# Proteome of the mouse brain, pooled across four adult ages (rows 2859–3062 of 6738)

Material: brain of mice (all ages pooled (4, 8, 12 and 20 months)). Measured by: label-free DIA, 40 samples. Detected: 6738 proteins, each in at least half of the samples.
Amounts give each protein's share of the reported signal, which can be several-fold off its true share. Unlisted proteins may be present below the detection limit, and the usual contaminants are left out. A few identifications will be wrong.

rank,gene_name,protein,abundance (ppm),detected_in
2859,Pabpc4,Polyadenylate-binding protein,26,40/40
2860,Arpp19,cAMP-regulated phosphoprotein 19,26,40/40
2861,Fntb,Protein farnesyltransferase subunit beta,26,40/40
2862,Actl6b,Actin-like protein 6B,26,40/40
2863,Kifbp,KIF-binding protein,26,40/40
2864,Ech1,"Delta(3,5)-Delta(2,4)-dienoyl-CoA isomerase, mitochondrial",26,40/40
2865,Gria4,Glutamate receptor 4,26,40/40
2866,Nt5m,"5'(3')-deoxyribonucleotidase, mitochondrial",26,40/40
2867,Hectd4,HECT domain E3 ubiquitin protein ligase 4,26,40/40
2868,Larp1,La-related protein 1,26,40/40
2869,Slc39a10,Zinc transporter ZIP10,26,40/40
2870,Mob2,MOB kinase activator 2,26,40/40
2871,Faf2,FAS-associated factor 2,26,40/40
2872,Psme2,Proteasome activator complex subunit 2,26,40/40
2873,2310061I04Rik,RIKEN cDNA 2310061I04 gene,26,40/40
2874,Impdh1,Inosine-5'-monophosphate dehydrogenase 1,26,40/40
2875,Ppp1r11,E3 ubiquitin-protein ligase PPP1R11,26,40/40
2876,Isca1,"Iron-sulfur cluster assembly 1 homolog, mitochondrial",26,40/40
2877,Flnb,Filamin-B,26,40/40
2878,Tstd3,Thiosulfate sulfurtransferase/rhodanese-like domain-containing protein 3,26,40/40
2879,Pbdc1,Protein PBDC1,26,40/40
2880,Ipo9,Importin-9,26,40/40
2881,Ctsa,Lysosomal protective protein,26,40/40
2882,Tns3,Tensin-3,26,40/40
2883,Pakap,PALM2-AKAP2 fusion protein,26,40/40
2884,Haghl,Hydroxyacylglutathione hydrolase-like protein,26,40/40
2885,Acss2,"Acetyl-coenzyme A synthetase, cytoplasmic",26,40/40
2886,Vcam1,Vascular cell adhesion protein 1,26,40/40
2887,Sec23ip,SEC23-interacting protein,25,40/40
2888,Kpna1,Importin subunit alpha-5,25,40/40
2889,Spock2,Testican-2,25,40/40
2890,Seh1l,Nucleoporin SEH1,25,40/40
2891,Dap3,Small ribosomal subunit protein mS29,25,40/40
2892,Bcam,Basal cell adhesion molecule,25,40/40
2893,Rab12,Ras-related protein Rab-12,25,40/40
2894,Lsm12,Protein LSM12,25,40/40
2895,Ttc1,Tetratricopeptide repeat protein 1,25,40/40
2896,Rgs14,Regulator of G-protein signaling 14,25,40/40
2897,Gys1,"Glycogen [starch] synthase, muscle",25,40/40
2898,Plxna1,Plexin-A1,25,40/40
2899,Hspbp1,Hsp70-binding protein 1,25,40/40
2900,Ncoa5,Nuclear receptor coactivator 5,25,40/40
2901,Nudt10/Nudt11,Diphosphoinositol polyphosphate phosphohydrolase 3-alpha,25,40/40
2902,Evl,Ena/VASP-like protein,25,40/40
2903,Lbr,Delta(14)-sterol reductase LBR,25,40/40
2904,Dcaf7,DDB1- and CUL4-associated factor 7,25,40/40
2905,Lamp2,Lysosome-associated membrane glycoprotein 2,25,40/40
2906,Mrpl45,Large ribosomal subunit protein mL45,25,40/40
2907,Arfgap2,ADP-ribosylation factor GTPase-activating protein 2,25,40/40
2908,Golga7,Golgin subfamily A member 7,25,40/40
2909,Sst,Somatostatin,25,39/40
2910,Prph,Peripherin,25,40/40
2911,Sec62,Translocation protein SEC62,25,40/40
2912,Nt5c2,Cytosolic purine 5'-nucleotidase,25,40/40
2913,Nudt4,Diphosphoinositol polyphosphate phosphohydrolase 2,25,40/40
2914,Timm17b,Mitochondrial import inner membrane translocase subunit Tim17-B,25,40/40
2915,Ahi1,Jouberin,25,40/40
2916,Pqbp1,Polyglutamine-binding protein 1,25,40/40
2917,Vps39,Vam6/Vps39-like protein,25,40/40
2918,Itgb8,Integrin beta-8,25,40/40
2919,Ppm1g,Protein phosphatase 1G,25,40/40
2920,Rps6ka5,Ribosomal protein S6 kinase alpha-5,25,40/40
2921,Exoc1,Exocyst complex component 1,25,40/40
2922,Ache,Acetylcholinesterase,25,40/40
2923,Cox17,Cytochrome c oxidase copper chaperone,25,40/40
2924,Kcnc2,Voltage-gated potassium channel KCNC2,25,40/40
2925,Gpt,Alanine aminotransferase 1,25,40/40
2926,Ralgapa1,Ral GTPase-activating protein subunit alpha-1,25,40/40
2927,Sugp2,SURP and G-patch domain-containing protein 2,25,40/40
2928,Csnk1g3,Casein kinase I isoform gamma-3,25,40/40
2929,Gabarapl1,Gamma-aminobutyric acid receptor-associated protein-like 1,25,40/40
2930,Robo2,Roundabout homolog 2,25,40/40
2931,Ntrk3,NT-3 growth factor receptor,25,40/40
2932,Sdc3,Syndecan-3,25,40/40
2933,Lars2,"Probable leucine--tRNA ligase, mitochondrial",25,40/40
2934,Reep2,Receptor expression-enhancing protein 2,25,40/40
2935,Ptprf,Receptor-type tyrosine-protein phosphatase F,25,40/40
2936,Cfap36,Cilia- and flagella-associated protein 36,25,40/40
2937,Tmem205,Transmembrane protein 205,25,40/40
2938,Acss1,"Acetyl-coenzyme A synthetase 2-like, mitochondrial",25,40/40
2939,Tiam2,Rho guanine nucleotide exchange factor TIAM2,25,40/40
2940,Reps2,RalBP1-associated Eps domain-containing protein 2,25,40/40
2941,Lrrc8a,Volume-regulated anion channel subunit LRRC8A,25,40/40
2942,Plcd1,"1-phosphatidylinositol 4,5-bisphosphate phosphodiesterase delta-1",25,40/40
2943,Irf3,Interferon regulatory factor 3,25,40/40
2944,Acp2,Lysosomal acid phosphatase,25,40/40
2945,Trappc1,Trafficking protein particle complex subunit 1,25,40/40
2946,Ppp1r1a,Protein phosphatase 1 regulatory subunit 1A,24,40/40
2947,S100a16,Protein S100-A16,24,40/40
2948,Arhgap21,Rho GTPase-activating protein 21,24,40/40
2949,Dtx3,Probable E3 ubiquitin-protein ligase DTX3,24,40/40
2950,Kif3a,Kinesin-like protein KIF3A,24,40/40
2951,Carmil1,F-actin-uncapping protein LRRC16A,24,40/40
2952,Dcun1d2,DCN1-like protein 2,24,40/40
2953,Pgbd5,PiggyBac transposable element-derived protein 5,24,40/40
2954,Vps11,Vacuolar protein sorting-associated protein 11 homolog,24,40/40
2955,Cbarp,Voltage-dependent calcium channel beta subunit-associated regulatory protein,24,40/40
2956,Lamtor3,Ragulator complex protein LAMTOR3,24,40/40
2957,Inpp5j,"Phosphatidylinositol 4,5-bisphosphate 5-phosphatase A",24,40/40
2958,Pls1,Plastin-1,24,40/40
2959,Elmo2,Engulfment and cell motility protein 2,24,40/40
2960,Cdkn1b,Cyclin-dependent kinase inhibitor 1B,24,40/40
2961,Rundc3a,RUN domain-containing protein 3A,24,40/40
2962,Gm56451,"Predicted gene, 56451",24,40/40
2963,Nipsnap3b,Protein NipSnap homolog 3B,24,40/40
2964,Iglon5,IgLON family member 5,24,40/40
2965,Tsc22d3,TSC22 domain family protein 3,24,40/40
2966,Capn5,Calpain-5,24,40/40
2967,Pcyox1l,Prenylcysteine oxidase 1-like,24,40/40
2968,Slirp,"SRA stem-loop-interacting RNA-binding protein, mitochondrial",24,40/40
2969,Pgam5,"Serine/threonine-protein phosphatase PGAM5, mitochondrial",24,40/40
2970,Scg5,Neuroendocrine protein 7B2,24,40/40
2971,Ilk,Scaffold protein ILK,24,40/40
2972,Gabrb1,Gamma-aminobutyric acid receptor subunit beta-1,24,40/40
2973,Nploc4,Nuclear protein localization protein 4 homolog,24,40/40
2974,Exoc2,Exocyst complex component 2,24,40/40
2975,Ktn1,Kinectin,24,40/40
2976,Slc25a16,Solute carrier family 25 member 16,24,40/40
2977,F8a1,40-kDa huntingtin-associated protein,24,40/40
2978,Arih1,E3 ubiquitin-protein ligase ARIH1,24,40/40
2979,Pgs1,"CDP-diacylglycerol--glycerol-3-phosphate 3-phosphatidyltransferase, mitochondrial",24,40/40
2980,Stt3b,Dolichyl-diphosphooligosaccharide--protein glycosyltransferase subunit STT3B,24,40/40
2981,Ncln,BOS complex subunit NCLN,24,40/40
2982,Abraxas2,BRISC complex subunit Abraxas 2,24,40/40
2983,Fbxo22,F-box only protein 22,24,40/40
2984,Sf3a1,Splicing factor 3A subunit 1,24,40/40
2985,Ppp1r21,Protein phosphatase 1 regulatory subunit 21,24,40/40
2986,Setd3,Actin-histidine N-methyltransferase,24,40/40
2987,Tnpo1,Transportin-1,24,40/40
2988,Rab27b,Ras-related protein Rab-27B,24,40/40
2989,Hcn1,Potassium/sodium hyperpolarization-activated cyclic nucleotide-gated channel 1,24,40/40
2990,Ric8a,Chaperone Ric-8A,24,40/40
2991,Ciapin1,Anamorsin,24,40/40
2992,Mrps2,Small ribosomal subunit protein uS2m,24,40/40
2993,Camk1,Calcium/calmodulin-dependent protein kinase type 1,24,40/40
2994,Mcee,"Methylmalonyl-CoA epimerase, mitochondrial",24,40/40
2995,Fdx2,"Ferredoxin-2, mitochondrial",24,40/40
2996,Hnrnpul1,Heterogeneous nuclear ribonucleoprotein U-like protein 1,24,40/40
2997,Bmpr2,Bone morphogenetic protein receptor type-2,24,40/40
2998,Thumpd1,THUMP domain-containing protein 1,24,40/40
2999,Lima1,LIM domain and actin-binding protein 1,24,40/40
3000,Metap1,Methionine aminopeptidase 1,24,40/40
3001,Cyp2d22,Cytochrome P450,24,40/40
3002,Abhd3,Phospholipase ABHD3,24,40/40
3003,Chrm1,Muscarinic acetylcholine receptor M1,24,40/40
3004,Apod,Apolipoprotein D,24,40/40
3005,Sf3a3,Splicing factor 3A subunit 3,24,40/40
3006,Dip2c,Dip2c protein,24,40/40
3007,Vps18,Vacuolar protein sorting-associated protein 18 homolog,24,40/40
3008,Tacc1,Transforming acidic coiled-coil-containing protein 1,24,40/40
3009,Nudt16,U8 snoRNA-decapping enzyme,24,40/40
3010,Grm7,Metabotropic glutamate receptor 7,24,40/40
3011,Ipcef1,Interactor protein for cytohesin exchange factors 1,24,40/40
3012,Rab9a,Ras-related protein Rab-9A,24,40/40
3013,Hspb1,Heat shock protein beta-1,23,40/40
3014,Tdrkh,Tudor and KH domain-containing protein,23,40/40
3015,Lbh,Protein LBH,23,40/40
3016,Dtymk,Thymidylate kinase,23,40/40
3017,Scn1a,Sodium channel protein type 1 subunit alpha,23,40/40
3018,Galk2,N-acetylgalactosamine kinase,23,40/40
3019,Lnpep,Leucyl-cystinyl aminopeptidase,23,40/40
3020,Arsa,Arylsulfatase A,23,40/40
3021,Ptprn2,Receptor-type tyrosine-protein phosphatase N2,23,40/40
3022,Tango2,Transport and Golgi organization 2 homolog,23,40/40
3023,Eps15,Epidermal growth factor receptor substrate 15,23,40/40
3024,Kalrn,Kalirin,23,40/40
3025,Clmn,Calmin,23,40/40
3026,Acaca,Acetyl-CoA carboxylase 1,23,40/40
3027,Tbcc,Tubulin-specific chaperone C,23,40/40
3028,Srp68,Signal recognition particle subunit SRP68,23,40/40
3029,Scoc,Short coiled-coil protein,23,40/40
3030,Tgm2,Protein-glutamine gamma-glutamyltransferase 2,23,40/40
3031,Gnal,Guanine nucleotide-binding protein G(olf) subunit alpha,23,40/40
3032,Selenoo,"Protein adenylyltransferase SelO, mitochondrial",23,40/40
3033,Cherp,Calcium homeostasis endoplasmic reticulum protein,23,40/40
3034,Ralgapb,Ral GTPase-activating protein subunit beta,23,40/40
3035,Ppp6r3,Serine/threonine-protein phosphatase 6 regulatory subunit 3,23,40/40
3036,Abcg2,Broad substrate specificity ATP-binding cassette transporter ABCG2,23,40/40
3037,Mesd,LRP chaperone MESD,23,40/40
3038,Bcr,Breakpoint cluster region protein,23,40/40
3039,Smarcc2,SWI/SNF complex subunit SMARCC2,23,40/40
3040,Camkk1,Calcium/calmodulin-dependent protein kinase kinase 1,23,40/40
3041,Dhrs7b,Dehydrogenase/reductase SDR family member 7B,23,40/40
3042,Atrn,Attractin,23,40/40
3043,Myo1b,Unconventional myosin-Ib,23,40/40
3044,Aspscr1,Tether containing UBX domain for GLUT4,23,40/40
3045,Ccdc136,Coiled-coil domain-containing protein 136,23,40/40
3046,Kpna3,Importin subunit alpha-4,23,40/40
3047,Extl2,Exostosin-like 2,23,40/40
3048,Adck1,AarF domain-containing protein kinase 1,23,40/40
3049,Miga2,Mitoguardin 2,23,40/40
3050,Ppp6r2,Serine/threonine-protein phosphatase 6 regulatory subunit 2,23,40/40
3051,Ckap4,Cytoskeleton-associated protein 4,23,40/40
3052,Gipc1,PDZ domain-containing protein GIPC1,23,40/40
3053,Trim32,E3 ubiquitin-protein ligase TRIM32,23,40/40
3054,Nup188,Nucleoporin NUP188,23,40/40
3055,Arhgap32,Rho GTPase-activating protein 32,23,40/40
3056,Dagla,Diacylglycerol lipase-alpha,23,40/40
3057,Nsdhl,"Sterol-4-alpha-carboxylate 3-dehydrogenase, decarboxylating",23,40/40
3058,Iba57,"Iron-sulfur cluster assembly factor IBA57, mitochondrial",23,40/40
3059,Dgkq,Diacylglycerol kinase theta,23,40/40
3060,Phospho1,Phosphoethanolamine/phosphocholine phosphatase,23,40/40
3061,GOLGA7B,Golgin subfamily A member 7B,23,40/40
3062,Pdpk1,3-phosphoinositide-dependent protein kinase 1,23,40/40